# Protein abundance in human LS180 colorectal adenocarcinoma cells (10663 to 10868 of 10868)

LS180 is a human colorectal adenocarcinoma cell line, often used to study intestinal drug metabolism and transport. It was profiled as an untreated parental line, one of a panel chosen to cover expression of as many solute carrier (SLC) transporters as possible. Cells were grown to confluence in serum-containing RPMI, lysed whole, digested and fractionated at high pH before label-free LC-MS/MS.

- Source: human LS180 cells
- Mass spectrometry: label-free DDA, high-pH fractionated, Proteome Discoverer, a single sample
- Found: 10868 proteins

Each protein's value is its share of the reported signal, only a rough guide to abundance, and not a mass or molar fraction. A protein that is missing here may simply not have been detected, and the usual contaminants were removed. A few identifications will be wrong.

ZSCAN16 (Zinc finger and SCAN domain-containing protein 16) [Q9H4T2]: 0.063 ppm; FZD8 (Frizzled-8) [Q9H461]: 0.063 ppm; CYP26B1 (Cytochrome P450 26B1) [Q9NR63]: 0.062 ppm; RASSF4 (Ras association domain-containing protein 4) [Q9H2L5]: 0.062 ppm; FAM13B (Protein FAM13B) [Q9NYF5]: 0.062 ppm; SCGN (Secretagogin) [O76038]: 0.062 ppm; INSYN2B (Protein INSYN2B) [A6NMK8]: 0.061 ppm; CCDC107 (Coiled-coil domain-containing protein 107) [Q8WV48]: 0.061 ppm; SLC35G2 (Solute carrier family 35 member G2) [Q8TBE7]: 0.061 ppm; IL32 (Interleukin-32) [P24001]: 0.061 ppm.
DNAJC12 (DnaJ homolog subfamily C member 12) [Q9UKB3]: 0.061 ppm; ZNF814 (Zinc finger protein 814) [B7Z6K7]: 0.06 ppm; STARD9 (StAR-related lipid transfer protein 9) [Q9P2P6]: 0.06 ppm; VAT1L (Synaptic vesicle membrane protein VAT-1 homolog-like) [Q9HCJ6]: 0.06 ppm; LOC100271840 (Uncharacterized protein DKFZp434B061) [Q9UF83]: 0.06 ppm; EYA1 (Protein phosphatase EYA1) [Q99502]: 0.059 ppm; RASSF10 (Ras association domain-containing protein 10) [A6NK89]: 0.058 ppm; LIN7B (Protein lin-7 homolog B) [Q9HAP6]: 0.058 ppm; TRIM35 (E3 ubiquitin-protein ligase TRIM35) [Q9UPQ4]: 0.058 ppm; ANKRD63 (Ankyrin repeat domain-containing protein 63) [C9JTQ0]: 0.057 ppm.
ADAMTS17 (A disintegrin and metalloproteinase with thrombospondin motifs 17) [Q8TE56]: 0.057 ppm; GOLGA7B (Golgin subfamily A member 7B) [Q2TAP0]: 0.057 ppm; FBXO10 (F-box only protein 10) [Q9UK96]: 0.057 ppm; ZFP36 (mRNA decay activator protein ZFP36) [P26651]: 0.056 ppm; GPR137B (Integral membrane protein GPR137B) [O60478]: 0.056 ppm; PRDM11 (PR domain-containing protein 11) [Q9NQV5]: 0.056 ppm; SLC25A38 (Mitochondrial glycine transporter) [Q96DW6]: 0.056 ppm; ABHD14A (Protein ABHD14A) [Q9BUJ0]: 0.055 ppm; PDE10A (cAMP and cAMP-inhibited cGMP 3',5'-cyclic phosphodiesterase 10A) [Q9Y233]: 0.055 ppm; STOX2 (Storkhead-box protein 2) [Q9P2F5]: 0.054 ppm.
ZNF385B (Zinc finger protein 385B) [Q569K4]: 0.054 ppm; DEDD (Death effector domain-containing protein) [O75618]: 0.054 ppm; TSPAN33 (Tetraspanin-33) [Q86UF1]: 0.054 ppm; FBXO16 (F-box only protein 16) [Q8IX29]: 0.054 ppm; ZSWIM7 (Zinc finger SWIM domain-containing protein 7) [Q19AV6]: 0.053 ppm; NAT8L (N-acetylaspartate synthetase) [Q8N9F0]: 0.053 ppm; CCDC15 (Coiled-coil domain-containing protein 15) [Q0P6D6]: 0.053 ppm; RUNX2 (Runt-related transcription factor 2) [Q13950]: 0.053 ppm; GNA15 (Guanine nucleotide-binding protein subunit alpha-15) [P30679]: 0.053 ppm; RNF39 (RING finger protein 39) [Q9H2S5]: 0.052 ppm.
PAPLN (Papilin) [O95428]: 0.051 ppm; TMEM117 (Transmembrane protein 117) [Q9H0C3]: 0.051 ppm; MTCL3 (Microtubule cross-linking factor 3) [Q5TF21]: 0.051 ppm; MMP3 (Stromelysin-1) [P08254]: 0.05 ppm; SLC41A2 (Solute carrier family 41 member 2) [Q96JW4]: 0.05 ppm; MAGEC2 (Melanoma-associated antigen C2) [Q9UBF1]: 0.05 ppm; C4BPA (C4b-binding protein alpha chain) [P04003]: 0.05 ppm; PRUNE2 (Protein prune homolog 2) [Q8WUY3]: 0.05 ppm; PURG (Purine-rich element-binding protein gamma) [Q9UJV8]: 0.05 ppm; ATP13A5 (Probable cation-transporting ATPase 13A5) [Q4VNC0]: 0.05 ppm.
ZNF273 (Zinc finger protein 273) [Q14593]: 0.05 ppm; NRIP3 (Nuclear receptor-interacting protein 3) [Q9NQ35]: 0.049 ppm; CT55 (Cancer/testis antigen 55) [Q8WUE5]: 0.049 ppm; KIAA1586 (E3 SUMO-protein ligase KIAA1586) [Q9HCI6]: 0.049 ppm; AGXT2 (Alanine--glyoxylate aminotransferase 2, mitochondrial) [Q9BYV1]: 0.048 ppm; RNF157 (E3 ubiquitin ligase RNF157) [Q96PX1]: 0.048 ppm; ZNF569 (Zinc finger protein 569) [Q5MCW4]: 0.048 ppm; ZNF282 (Zinc finger protein 282) [Q9UDV7]: 0.048 ppm; PCDHGB2 (Protocadherin gamma-B2) [Q9Y5G2]: 0.048 ppm; AJAP1 (Adherens junction-associated protein 1) [Q9UKB5]: 0.048 ppm.
ALPK3 (Alpha-protein kinase 3) [Q96L96]: 0.048 ppm; CCDC126 (Coiled-coil domain-containing protein 126) [Q96EE4]: 0.047 ppm; SLC9B2 (Sodium/hydrogen exchanger 9B2) [Q86UD5]: 0.047 ppm; NATD1 (Protein NATD1) [Q8N6N6]: 0.047 ppm; ANGPTL5 (Angiopoietin-related protein 5) [Q86XS5]: 0.047 ppm; AJM1 (Apical junction component 1 homolog) [C9J069]: 0.047 ppm; FOLH1 (Glutamate carboxypeptidase 2) [Q04609]: 0.047 ppm; KMO (Kynurenine 3-monooxygenase) [O15229]: 0.046 ppm; CCDC136 (Coiled-coil domain-containing protein 136) [Q96JN2]: 0.046 ppm; ZNF571 (Zinc finger protein 571) [Q7Z3V5]: 0.046 ppm.
ATP6V1C2 (V-type proton ATPase subunit C 2) [Q8NEY4]: 0.046 ppm; PPP4R3C (Protein PPP4R3C) [Q6ZMV5]: 0.045 ppm; PDIK1L (Serine/threonine-protein kinase PDIK1L) [Q8N165]: 0.045 ppm; C18orf32 (UPF0729 protein C18orf32) [Q8TCD1]: 0.045 ppm; ZSCAN30 (Zinc finger and SCAN domain-containing protein 30) [Q86W11]: 0.045 ppm; ZNF500 (Zinc finger protein 500) [O60304]: 0.044 ppm; NFE2L1 (Endoplasmic reticulum membrane sensor NFE2L1) [Q14494]: 0.044 ppm; ZNF486 (Zinc finger protein 486) [Q96H40]: 0.044 ppm; IDS (Iduronate 2-sulfatase) [P22304]: 0.044 ppm; SLCO2B1 (Solute carrier organic anion transporter family member 2B1) [O94956]: 0.044 ppm.
UNC5A (Netrin receptor UNC5A) [Q6ZN44]: 0.044 ppm; GFI1 (Zinc finger protein Gfi-1) [Q99684]: 0.043 ppm; NR1H3 (Oxysterols receptor LXR-alpha) [Q13133]: 0.043 ppm; BHLHE40 (Class E basic helix-loop-helix protein 40) [O14503]: 0.042 ppm; NTS (Neurotensin/neuromedin N) [P30990]: 0.042 ppm; HOXC9 (Homeobox protein Hox-C9) [P31274]: 0.042 ppm; ZNF37A (Zinc finger protein 37A) [P17032]: 0.042 ppm; SLX1A (Structure-specific endonuclease subunit SLX1) [Q9BQ83]: 0.041 ppm; ZNF561 (Zinc finger protein 561) [Q8N587]: 0.041 ppm; ATP4A (Potassium-transporting ATPase alpha chain 1) [P20648]: 0.041 ppm.
SVBP (Small vasohibin-binding protein) [Q8N300]: 0.041 ppm; CCDC68 (Coiled-coil domain-containing protein 68) [Q9H2F9]: 0.041 ppm; PTX3 (Pentraxin-related protein PTX3) [P26022]: 0.041 ppm; SETD4 (SET domain-containing protein 4) [Q9NVD3]: 0.041 ppm; IER2 (Immediate early response gene 2 protein) [Q9BTL4]: 0.041 ppm; ZNF875 (Zinc finger protein 875) [P10072]: 0.041 ppm; SMAD7 (Mothers against decapentaplegic homolog 7) [O15105]: 0.041 ppm; FOXD2 (Forkhead box protein D2) [O60548]: 0.04 ppm; ZBTB12 (Zinc finger and BTB domain-containing protein 12) [Q9Y330]: 0.04 ppm; PDE9A (High affinity cGMP-specific 3',5'-cyclic phosphodiesterase 9A) [O76083]: 0.04 ppm.
CCDC102B (Coiled-coil domain-containing protein 102B) [Q68D86]: 0.039 ppm; MYBPC3 (Myosin-binding protein C, cardiac-type) [Q14896]: 0.039 ppm; SERPINA6 (Corticosteroid-binding globulin) [P08185]: 0.039 ppm; DCLRE1A (DNA cross-link repair 1A protein) [Q6PJP8]: 0.039 ppm; HELQ (Helicase POLQ-like) [Q8TDG4]: 0.039 ppm; ZNF548 (Zinc finger protein 548) [Q8NEK5]: 0.039 ppm; ANKRD34A (Ankyrin repeat domain-containing protein 34A) [Q69YU3]: 0.038 ppm; HSPB2 (Heat shock protein beta-2) [Q16082]: 0.038 ppm; HOXD8 (Homeobox protein Hox-D8) [P13378]: 0.038 ppm; ERVK-19 (Endogenous retrovirus group K member 19 Env polyprotein) [O71037]: 0.038 ppm.
MLH3 (DNA mismatch repair protein Mlh3) [Q9UHC1]: 0.038 ppm; PKNOX2 (Homeobox protein PKNOX2) [Q96KN3]: 0.038 ppm; SLC10A3 (P3 protein) [P09131]: 0.037 ppm; ZNF251 (Zinc finger protein 251) [Q9BRH9]: 0.037 ppm; TRO (Trophinin) [Q12816]: 0.037 ppm; GPR157 (G-protein coupled receptor 157) [Q5UAW9]: 0.037 ppm; MAGEF1 (Melanoma-associated antigen F1) [Q9HAY2]: 0.036 ppm; ABCA5 (Cholesterol transporter ABCA5) [Q8WWZ7]: 0.036 ppm; ETNK2 (Ethanolamine kinase 2) [Q9NVF9]: 0.036 ppm; ZMYM5 (Zinc finger MYM-type protein 5) [Q9UJ78]: 0.036 ppm.
LYSMD4 (LysM and putative peptidoglycan-binding domain-containing protein 4) [Q5XG99]: 0.035 ppm; GPX3 (Glutathione peroxidase 3) [P22352]: 0.035 ppm; GNG11 (Guanine nucleotide-binding protein G(I)/G(S)/G(O) subunit gamma-11) [P61952]: 0.035 ppm; ST6GALNAC3 (Alpha-N-acetylgalactosaminide alpha-2,6-sialyltransferase 3) [Q8NDV1]: 0.035 ppm; TMPRSS3 (Transmembrane protease serine 3) [P57727]: 0.035 ppm; INSIG1 (Insulin-induced gene 1 protein) [O15503]: 0.035 ppm; PHF11 (PHD finger protein 11) [Q9UIL8]: 0.034 ppm; MTMR7 (Phosphatidylinositol-3-phosphate phosphatase MTMR7) [Q9Y216]: 0.034 ppm; SCARF2 (Scavenger receptor class F member 2) [Q96GP6]: 0.033 ppm; MID2 (Probable E3 ubiquitin-protein ligase MID2) [Q9UJV3]: 0.033 ppm.
ANKRD36C (Ankyrin repeat domain-containing protein 36C) [Q5JPF3]: 0.033 ppm; NTN1 (Netrin-1) [O95631]: 0.033 ppm; LDHC (L-lactate dehydrogenase C chain) [P07864]: 0.032 ppm; DUSP1 (Dual specificity protein phosphatase 1) [P28562]: 0.032 ppm; CCSER1 (Serine-rich coiled-coil domain-containing protein 1) [Q9C0I3]: 0.032 ppm; SALL4 (Sal-like protein 4) [Q9UJQ4]: 0.032 ppm; TFAP2E (Transcription factor AP-2-epsilon) [Q6VUC0]: 0.032 ppm; WNT7B (Protein Wnt-7b) [P56706]: 0.032 ppm; LEPR (Leptin receptor) [P48357]: 0.031 ppm; NEURL1B (E3 ubiquitin-protein ligase NEURL1B) [A8MQ27]: 0.031 ppm.
CCDC69 (Coiled-coil domain-containing protein 69) [A6NI79]: 0.031 ppm; ADCK2 (Uncharacterized aarF domain-containing protein kinase 2) [Q7Z695]: 0.031 ppm; KATNAL2 (Katanin p60 ATPase-containing subunit A-like 2) [Q8IYT4]: 0.03 ppm; UPK1B (Uroplakin-1b) [O75841]: 0.029 ppm; CDH6 (Cadherin-6) [P55285]: 0.029 ppm; ZNF300 (Zinc finger protein 300) [Q96RE9]: 0.029 ppm; FTCD (Formimidoyltransferase-cyclodeaminase) [O95954]: 0.028 ppm; NRSN2 (Neurensin-2) [Q9GZP1]: 0.028 ppm; XAF1 (XIAP-associated factor 1) [Q6GPH4]: 0.028 ppm; ZNF286B (Putative zinc finger protein 286B) [P0CG31]: 0.028 ppm.
ZNF175 (Zinc finger protein 175) [Q9Y473]: 0.028 ppm; ZNF25 (Zinc finger protein 25) [P17030]: 0.027 ppm; RMND5B (E3 ubiquitin-protein transferase RMND5B) [Q96G75]: 0.027 ppm; ZBTB16 (Zinc finger and BTB domain-containing protein 16) [Q05516]: 0.027 ppm; SOCS7 (Suppressor of cytokine signaling 7) [O14512]: 0.027 ppm; DAPK2 (Death-associated protein kinase 2) [Q9UIK4]: 0.027 ppm; RALGDS (Ral guanine nucleotide dissociation stimulator) [Q12967]: 0.027 ppm; RIMS2 (Regulating synaptic membrane exocytosis protein 2) [Q9UQ26]: 0.027 ppm; PLEKHG6 (Pleckstrin homology domain-containing family G member 6) [Q3KR16]: 0.026 ppm; CIDEB (Lipid transferase CIDEB) [Q9UHD4]: 0.026 ppm.
GRID1 (Glutamate receptor ionotropic, delta-1) [Q9ULK0]: 0.025 ppm; CEP57L1 (Centrosomal protein CEP57L1) [Q8IYX8]: 0.025 ppm; ZNF502 (Zinc finger protein 502) [Q8TBZ5]: 0.025 ppm; KCNN2 (Small conductance calcium-activated potassium channel protein 2) [Q9H2S1]: 0.025 ppm; MYPOP (Myb-related transcription factor, partner of profilin) [Q86VE0]: 0.025 ppm; ADAM11 (Disintegrin and metalloproteinase domain-containing protein 11) [O75078]: 0.024 ppm; CXCL6 (C-X-C motif chemokine 6) [P80162]: 0.023 ppm; ZNF74 (Zinc finger protein 74) [Q16587]: 0.023 ppm; NCF2 (Neutrophil cytosol factor 2) [P19878]: 0.022 ppm; TBKBP1 (TANK-binding kinase 1-binding protein 1) [A7MCY6]: 0.022 ppm.
HIPK1 (Homeodomain-interacting protein kinase 1) [Q86Z02]: 0.021 ppm; RIT1 (GTP-binding protein Rit1) [Q92963]: 0.021 ppm; MYO7A (Unconventional myosin-VIIa) [Q13402]: 0.021 ppm; UNC5C (Netrin receptor UNC5C) [O95185]: 0.021 ppm; GPR37 (Prosaposin receptor GPR37) [O15354]: 0.021 ppm; ZNF573 (Zinc finger protein 573) [Q86YE8]: 0.021 ppm; ZNF572 (Zinc finger protein 572) [Q7Z3I7]: 0.021 ppm; CCN3 (CCN family member 3) [P48745]: 0.021 ppm; HSD11B1 (11-beta-hydroxysteroid dehydrogenase 1) [P28845]: 0.021 ppm; CCDC190 (Coiled-coil domain-containing protein 190) [Q86UF4]: 0.019 ppm.
DENND2C (DENN domain-containing protein 2C) [Q68D51]: 0.018 ppm; ZNF660 (Zinc finger protein 660) [Q6AZW8]: 0.018 ppm; ZNF775 (Zinc finger protein 775) [Q96BV0]: 0.017 ppm; GPRIN2 (G protein-regulated inducer of neurite outgrowth 2) [O60269]: 0.017 ppm; ROMO1 (Reactive oxygen species modulator 1) [P60602]: 0.016 ppm; PDGFC (Platelet-derived growth factor C) [Q9NRA1]: 0.015 ppm; RASGRF2 (Ras-specific guanine nucleotide-releasing factor 2) [O14827]: 0.014 ppm; MAPK8IP3 (C-Jun-amino-terminal kinase-interacting protein 3) [Q9UPT6]: 0.013 ppm; FOXA3 (Hepatocyte nuclear factor 3-gamma) [P55318]: 0.013 ppm; HBEGF (Proheparin-binding EGF-like growth factor) [Q99075]: 0.011 ppm.
KCTD17 (BTB/POZ domain-containing protein KCTD17) [Q8N5Z5]: 0.011 ppm; H2AX (Histone H2AX) [P16104]: 0.01 ppm; TMTC1 (Protein O-mannosyl-transferase TMTC1) [Q8IUR5]: 0.0092 ppm; NTN4 (Netrin-4) [Q9HB63]: 0.0086 ppm; ZKSCAN2 (Zinc finger protein with KRAB and SCAN domains 2) [Q63HK3]: 0.0085 ppm; KMT5C (Histone-lysine N-methyltransferase KMT5C) [Q86Y97]: 0.0084 ppm; GRAMD1B (Protein Aster-B) [Q3KR37]: 0.0077 ppm; ZNF181 (Zinc finger protein 181) [Q2M3W8]: 0.0071 ppm; RAPGEF3 (Rap guanine nucleotide exchange factor 3) [O95398]: 0.007 ppm; MTUS2 (Microtubule-associated tumor suppressor candidate 2) [Q5JR59]: 0.0066 ppm.
PWWP3B (PWWP domain-containing DNA repair factor 3B) [Q5H9M0]: 0.0058 ppm; FXYD6 (FXYD domain-containing ion transport regulator 6) [Q9H0Q3]: 0.0056 ppm; DLL4 (Delta-like protein 4) [Q9NR61]: 0.0047 ppm; TTC23 (Tetratricopeptide repeat protein 23) [Q5W5X9]: 0.0043 ppm; ZNF135 (Zinc finger protein 135) [P52742]: 0.0041 ppm; ZNF81 (Zinc finger protein 81) [P51508]: 0.0036 ppm.